PI 35:1

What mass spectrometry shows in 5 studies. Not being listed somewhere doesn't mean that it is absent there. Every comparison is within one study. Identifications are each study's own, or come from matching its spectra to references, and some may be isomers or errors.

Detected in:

• blood serum (Homo sapiens); 1 study
• blood plasma (Homo sapiens); 1 study
• 22Rv1 cells (Homo sapiens); 1 study
• kidney (Mus musculus); 1 study
• liver (Mus musculus); 1 study
• heart (Mus musculus); 1 study
• blood plasma (Mus musculus); 1 study

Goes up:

• swim training (4 weeks) vs non-swimming, in blood plasma of adult male FVB/N mice: 1.6x (n=6)